CCSER2, Serine-rich coiled-coil domain-containing protein 2, Homo sapiens

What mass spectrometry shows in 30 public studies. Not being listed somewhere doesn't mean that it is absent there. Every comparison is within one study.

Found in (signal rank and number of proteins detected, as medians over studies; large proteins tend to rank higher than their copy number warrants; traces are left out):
- germinal vesicle oocytes  rank 1900 of 6000 (1 study)
- blastocyst  rank 2000 of 5800 (1 study)
- 2-cell embryo  rank 2700 of 6100 (1 study)
- D283 Med cells  rank 5200 of 9600 (1 study)
- ARPE-19 cells  rank 5700 of 8300 (1 study)
- lymphoma cell lines  rank 6100 of 9100 (1 study)
- 1321N1 cells  rank 7000 of 11000 (1 study)
- MDA-MB-468 cells  rank 7200 of 11000 (1 study)

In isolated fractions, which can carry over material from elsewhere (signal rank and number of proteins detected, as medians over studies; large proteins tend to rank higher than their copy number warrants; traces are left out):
- MCF-12F cells, mitochondria  rank 550 of 2100 (1 study)
- MDA-MB-231 cells, mitochondria  rank 560 of 2100 (1 study)

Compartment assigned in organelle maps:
- cytosol  NCI-H727 cells
- microtubule cytoskeleton  HEK293 cells

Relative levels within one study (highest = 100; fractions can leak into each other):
- HCC1143 cells 100, HCC38 cells 85, T47D cells 83, MDA-MB-157 cells 79, down to BT-20 cells 54
- HCC1599 cells 100, MDA-MB-468 cells 62, BT-549 cells 62, MDA-MB-231 cells 49, down to HCC2157 cells 41
- MOLT-13 cells 100, PEER cells 100, CCRF-HSB-2 cells 88, TALL-104 cells 85, down to CCRF-SB cells 30

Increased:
- human ASC/TERT1 adipose-derived mesenchymal stem cells carrying an empty vector | osteogenic induction for 14 days vs growth medium (day 0), mock control cells | 4× (n=3)
- human ASC/TERT1 adipose-derived mesenchymal stem cells carrying a control shRNA vector | osteogenic induction for 14 days vs growth medium (day 0), control shRNA cells | quantified only in shCtrl day 14 (n=3)
- human HCT116 cells with auxin-inducible degron-tagged UPF1 | auxin-induced UPF1 depletion (24 h) vs DMSO | 1.5× (n=4)
- human HFFF-TERT fibroblasts | MG132 (from 2 h after infection) vs no MG132, in vaccinia virus infection at 12 h | 1.4× (n=3)
- human iPSC-derived endothelial cells vs human induced pluripotent stem cells | iPSC-derived endothelial cells (day 21) vs undifferentiated iPSCs | quantified only in iEC (n=3)
- human MDA-MB-231 breast cancer cells | palbociclib (7 days) vs DMSO, in serum-containing medium | 1.4× (n=2)

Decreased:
- human induced pluripotent stem cells 201B7 vs human dermal fibroblasts HDF1388 in culture | iPSC 201B7 vs parental dermal fibroblasts | 1.8× (n=3)
- human MDA-MB-231 breast cancer cells | WEHI-092 (6 h) vs DMSO | 1.5× (n=5)
- human NCI-H660 cells | compound T (48 h) vs DMSO | 2.8× (n=3)
- human PANC-1 pancreatic cancer cells | PRLX-93936 (500 nM, 10 h) vs DMSO | 1.6× (n=3)
- human PaTu-8988T pancreatic cancer cells | 5 uM brequinar (24 h) vs DMSO | 1.3× (n=3)
- in vitro differentiated human SGBS adipocytes | 10 µM TBBPA vs DMSO (8 days) | 1.7× (n=4)
- human SW1222 colorectal cancer cells | hypoxia vs normoxia, both at pH 7.4 | 1.9× (n=3)

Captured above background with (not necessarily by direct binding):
- anti-GFP pull-downs from human HEK293T cells transiently expressing GFP-fusion proteins | GFP-TRIB3 C-terminal deletion pull-down vs GFP alone | quantified only in TRIB3 dC (n=3)
- streptavidin pull-downs from human NB4 promyelocytic leukemia cells differentiated with ATRA for 7 days | BirA-KINDLIN3 vs wild type, both with biotin | quantified only in BirA-KINDLIN3 + biotin (n=3)

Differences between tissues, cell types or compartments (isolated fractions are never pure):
- Homo sapiens CD4+ T cells | membrane/organelle fraction vs cytosol, resting cells | 1.6× lower (n=3)

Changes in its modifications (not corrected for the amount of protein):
- S133 phosphorylation (Q9H7U1): human BT-474 cells | 10% serum (10 min) vs untreated | 17× higher (n=4)
- S206 phosphorylation (Q9H7U1): human PANC-1 pancreatic carcinoma cells | vvDD-IL2 vaccinia virus infection vs mock | 1.6× lower (n=4)
- S206 phosphorylation (Q9H7U1): human retinal pigment epithelial cells | okadaic acid vs untreated | 1.5× lower (n=3)
- S223 phosphorylation (Q9H7U1): human DLD-1 cells | 10% serum (10 min) vs untreated | 120× lower (n=4)
- S488 phosphorylation (Q9H7U1): human RPE-1 retinal pigment epithelial cells | DYRK1A(WT)-SFB overexpression vs parental | 1.3× higher (n=4)